**RBCK1 (RanBP-type and C3HC4-type zinc finger-containing protein 1) in Homo sapiens [Q9BYM8] (entries 1 to 175 of 351)**

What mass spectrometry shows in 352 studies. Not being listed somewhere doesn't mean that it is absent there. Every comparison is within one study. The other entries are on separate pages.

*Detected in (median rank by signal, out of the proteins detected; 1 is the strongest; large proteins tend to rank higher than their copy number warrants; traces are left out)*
* SW1463 cells | #140 of 8600 (1 study)
* high-grade glioma | #650 of 4600 (1 study)
* synovial fibroblasts | #780 of 6000 (1 study)
* bone marrow mesenchymal stromal cells | #900 of 5800 (1 study)
* dental pulp stem cells | #1000 of 4400 (1 study)
* cardiac organoids | #1400 of 6600 (1 study)
* exocrine pancreas parenchyma | #1800 of 5900 (1 study)
* A-498 cells | #2100 of 7400 (1 study)
* bone marrow mesenchymal progenitor cells | #1400 of 3500 (1 study)
* RMG-1 cells | #1200 of 2500 (1 study)
* bronchoalveolar lavage fluid | #1700 of 4600 (1 study)
* fibroblasts (Homo sapiens with Murine respirovirus) | #2200 of 7300 (1 study)
* foreskin fibroblasts | #2300 of 7200 (1 study)
* TEX cells | #2200 of 6800 (1 study)
* platelets | #1600 of 3300 (2 studies, 1100 to 2100)
* JHOC-5 cells | #2300 of 6900 (2 studies, 1300 to 3300)
* PSN1 cells | #2600 of 8900 (1 study)
* VL-17A cells | #2200 of 6100 (1 study)
* LS180 cells | #3000 of 11000 (1 study)
* pericytes | #2400 of 6500 (1 study)
* pancreatic stroma | #2200 of 5300 (1 study)
* head and neck squamous cell carcinoma tumor | #2900 of 9200 (1 study)
* SK-BR-3 cells | #2300 of 5700 (2 studies, 1100 to 3400)
* blood platelets | #2000 of 4100 (1 study)
* prostate cancer organoids | #2600 of 7100 (1 study)
* pericytes (Homo sapiens with Severe acute respiratory syndrome coronavirus 2) | #2500 of 6500 (1 study)
* THP-1 macrophages (Homo sapiens with Vaccinia virus) | #2600 of 7200 (1 study)
* MD55A3 cells | #2700 of 7700 (1 study)
* induced regulatory T cells | #1800 of 3500 (1 study)
* pericytes (Homo sapiens with Human immunodeficiency virus 1 with Severe acute respiratory syndrome coronavirus 2) | #2500 of 6500 (1 study)
* cancer-associated fibroblasts | #2600 of 6700 (2 studies, 2500 to 2700)
* A549-hACE2 cells | #2600 of 6700 (1 study)
* LX-2 cells | #2700 of 7300 (2 studies, 2500 to 2900)
* A549-hACE2 cells (Homo sapiens with Severe acute respiratory syndrome coronavirus 2) | #2600 of 6700 (1 study)
* tumor | #2600 of 6200 (1 study)
* fibroblasts | #2500 of 6000 (2 studies, 2200 to 2800)
* AML cells | #2600 of 6300 (2 studies, 1400 to 3800)
* naive T cells | #2500 of 5400 (1 study)
* cartilage chondrocytes | #1900 of 3100 (1 study)
* SK-MEL-28 cells | #3600 of 11000 (1 study)
* bone marrow plasma cells | #2700 of 5900 (1 study)
* urothelial cells (Homo sapiens with BK polyomavirus) | #3000 of 7500 (1 study)
* SW1990 cells | #3000 of 7000 (1 study)
* JJN-3 cells | #3300 of 8400 (1 study)
* urothelial cells | #3100 of 7500 (1 study)
* neutrophils | #2000 of 3200 (3 studies, 1700 to 2600)
* kidney tubular epithelial cells | #3400 of 9200 (1 study)
* MOLT-4 cells | #2600 of 5000 (1 study)
* MRC-5 cells | #2800 of 5900 (1 study)
* AsPC-1 cells | #3000 of 6700 (1 study)
* peripheral blood mononuclear cells | #2900 of 6300 (3 studies, 2700 to 3900)
* hTERT RPE-1 cells | #3200 of 7800 (2 studies, 2300 to 4100)
* A549-ACE2 cells (Homo sapiens with Severe acute respiratory syndrome-related coronavirus) | #2800 of 5700 (1 study)
* MRC-5 cells (Homo sapiens with Simian adenovirus Y25 with Severe acute respiratory syndrome coronavirus 2) | #2800 of 5900 (1 study)
* T2 cells | #2500 of 4700 (1 study)
* memory T cells | #2700 of 5500 (1 study)
* lymphoma cell lines | #3600 of 9100 (1 study)
* D283 Med cells | #3600 of 9600 (1 study)
* colon | #2500 of 4600 (2 studies, 2200 to 2800)
* HPNE cells | #2600 of 4900 (1 study)
* blood neutrophils | #2500 of 4300 (5 studies, 600 to 3000)
* activated CD4+ T cells | #2200 of 3400 (1 study)
* HT-1080 cells | #3500 of 8200 (3 studies, 2800 to 4300)
* mesenchymal stem cells | #3200 of 6900 (2 studies, 2900 to 3500)
* blood | #2200 of 3400 (1 study)
* liver | #3000 of 6200 (2 studies, 2500 to 3500)
* mobilized peripheral blood CD34+ cells | #3500 of 8300 (1 study)
* sperm | #2700 of 5000 (3 studies, 2500 to 4300)
* mesangial cells | #3200 of 6800 (1 study)
* renal proximal tubular epithelial cells (Homo sapiens with BK polyomavirus) | #3400 of 7500 (1 study)
* A375 cells | #3500 of 8100 (3 studies, 3100 to 4600)
* choroid plexus organoids | #3100 of 6300 (1 study)
* renal proximal tubular epithelial cells | #3400 of 7500 (1 study)
* T cells | #2900 of 5300 (2 studies, 2300 to 3400)
* Calu-3 cells (Homo sapiens with Severe acute respiratory syndrome coronavirus 2) | #3400 of 7500 (2 studies, 2800 to 4100)
* synovial membrane | #3300 of 7000 (1 study)
* SUM159PT cells | #3200 of 6400 (1 study)
* MDA-MB-468 cells | #4200 of 11000 (1 study)
* Kasumi-1 cells | #3100 of 5900 (1 study)
* iPSC-derived microglia | #3200 of 6500 (1 study)
* 1321N1 cells | #4200 of 11000 (1 study)
* Merkel cell carcinoma xenograft tumor (Homo sapiens with Mus musculus) | #4200 of 11000 (1 study)
* gingival fibroblasts (Homo sapiens with Human alphaherpesvirus 1) | #2900 of 5200 (1 study)
* Hs 578T cells | #3100 of 5800 (1 study)
* pelvis bone marrow | #3000 of 5500 (1 study)
* CHME3 cells | #2500 of 3800 (1 study)
* PANC-1 cells | #3800 of 8200 (2 studies, 3300 to 4200)
* LM2 cells | #3500 of 7100 (1 study)
* kidney tubules | #2900 of 5000 (1 study)
* BT40 cells | #2900 of 4600 (1 study)
* dermal fibroblasts | #3200 of 5700 (3 studies, 2100 to 3300)
* vertebra bone marrow | #3100 of 5400 (1 study)
* HFFF-TERT fibroblasts (Homo sapiens with Human betaherpesvirus 5) | #3700 of 7800 (1 study)
* U-87 MG cells | #3600 of 7400 (1 study)
* lung endothelial cells | #3900 of 8500 (1 study)
* NB1 cells | #3900 of 8300 (2 studies, 2700 to 5100)
* lentoid bodies | #4000 of 8700 (1 study)
* A549 cells | #3700 of 7300 (15 studies, middle half 3400 to 4200)
* KBM-7 cells | #3700 of 7500 (1 study)
* breast tumor | #3000 of 4900 (3 studies, 1900 to 3600)
* NCI-H929 cells | #4000 of 8500 (1 study)
* SNU-387 cells | #3400 of 6300 (2 studies, 2500 to 4300)
* colorectal tumor | #4300 of 10000 (1 study)
* CD4+CCR6+ T cells | #3100 of 5000 (1 study)
* leukemic stem/progenitor cells | #3800 of 7800 (1 study)
* soleus muscle | #3300 of 5800 (1 study)
* right atrium | #3100 of 5200 (1 study)
* valve interstitial cells | #3800 of 7600 (1 study)
* liver endothelial cells | #4000 of 8400 (1 study)
* HUVEC | #4000 of 8500 (3 studies, 3600 to 4300)
* PC-3 cells | #3800 of 7500 (5 studies, 2800 to 5200)
* Jurkat cells | #3800 of 7500 (7 studies, 500 to 6300)
* colon organoids | #3800 of 7500 (1 study)
* kidney | #3500 of 6400 (1 study)
* cervical squamous cell carcinoma cells | #3500 of 6300 (1 study)
* RC-K8 cells | #3900 of 7800 (1 study)
* THP-1 cells | #3500 of 6100 (8 studies, middle half 2300 to 3800)
* cholangiocytes | #3800 of 7500 (1 study)
* medulloblastoma | #3700 of 7200 (1 study)
* THP-1 macrophages | #3300 of 5500 (3 studies, 2600 to 3300)
* pancreatic tumor | #4000 of 8200 (2 studies, 3900 to 4200)
* U1 cells (Homo sapiens with Human immunodeficiency virus 1) | #3600 of 6400 (1 study)
* skin fibroblasts | #3200 of 5100 (4 studies, 1100 to 5100)
* MV4-11 cells | #3700 of 7000 (4 studies, 3400 to 5800)
* HEL cells | #3300 of 5500 (1 study)
* A549-ACE2 cells | #3500 of 6000 (2 studies, 2900 to 4000)
* HFFF-TERT fibroblasts (Homo sapiens with human cytomegalovirus) | #3800 of 7300 (1 study)
* cancer cell lines | #3700 of 6900 (2 studies, 3600 to 3900)
* EA.hy926 cells | #4000 of 7900 (2 studies, 3700 to 4300)
* transplanted colon organoids | #3100 of 4700 (1 study)
* A549-ACE2 cells (Homo sapiens with Severe acute respiratory syndrome coronavirus 2) | #3500 of 6000 (2 studies, 3100 to 4000)
* aortic endothelial cells | #4200 of 8600 (1 study)
* melanoma | #3900 of 7400 (2 studies, 3200 to 4600)
* cardiac endothelial cells | #4200 of 8400 (1 study)
* interventricular septum | #3400 of 5400 (1 study)
* liver sinusoidal endothelial cells | #3800 of 6800 (1 study)
* ovarian tumor | #4200 of 8100 (2 studies, 3200 to 5100)
* ARPE-19 cells | #4200 of 8300 (1 study)
* lung | #4600 of 9800 (2 studies, 4000 to 5200)
* HaCaT cells | #4400 of 9000 (2 studies, 4200 to 4600)
* T47D cells | #3800 of 6900 (1 study)
* VCaP cells | #3900 of 7100 (1 study)
* brain endothelial cells | #4300 of 8500 (1 study)
* dermal lymphatic endothelial cells | #3200 of 4600 (1 study)
* MIA PaCa-2 cells | #3600 of 6100 (5 studies, 1700 to 4500)
* SW620 cells | #4000 of 7300 (2 studies)
* NALM-6 cells | #4200 of 8100 (1 study)
* kidney endothelial cells | #4300 of 8500 (1 study)
* patient-derived tumoroids | #3800 of 6600 (1 study)
* GAMG cells | #3900 of 7000 (2 studies, 3400 to 4500)
* HepG2 cells | #4200 of 7800 (12 studies, middle half 3800 to 4500)
* monocyte-derived macrophages | #3600 of 5700 (2 studies, 3400 to 3800)
* brain microvascular endothelial cells | #3800 of 6500 (2 studies, 3300 to 4400)
* lung tumor | #3900 of 6800 (2 studies, 3100 to 4800)
* blood outgrowth endothelial cells | #4400 of 8300 (1 study)
* hepatic stellate cells | #3800 of 6400 (1 study)
* pancreatic neuroendocrine neoplasm | #4000 of 7000 (1 study)
* MCF10A cells | #4400 of 8300 (2 studies, 4300 to 4400)
* MDA-MB-231 cells | #4000 of 7000 (9 studies, middle half 3900 to 4200)
* articular chondrocytes | #4100 of 7200 (1 study)
* colon goblet cells | #4000 of 6800 (1 study)
* HFFF2 cells | #4000 of 6700 (1 study)
* RKO cells | #4100 of 7200 (2 studies, 3400 to 4800)
* aortic smooth muscle cells | #3500 of 5300 (1 study)
* iPSC-derived cardiac cells | #4000 of 6800 (1 study)
* SW480 cells | #4400 of 8200 (2 studies, 4200 to 4700)
* placenta barrier model | #4100 of 7000 (1 study)
* GSC456 glioblastoma stem cells | #4100 of 7000 (1 study)
* LS1034 cells | #4400 of 7900 (1 study)
* HT-29 cells | #4700 of 9100 (3 studies, 2600 to 5700)
* HCT116 cells | #4300 of 7600 (8 studies, middle half 3800 to 4500)
* BT-474 cells | #4400 of 8000 (2 studies, 3800 to 5100)
* Mono-Mac-6 cells | #3800 of 6000 (1 study)
* midbrain organoids | #3900 of 6300 (1 study)
* hepatocytes | #3600 of 5200 (1 study)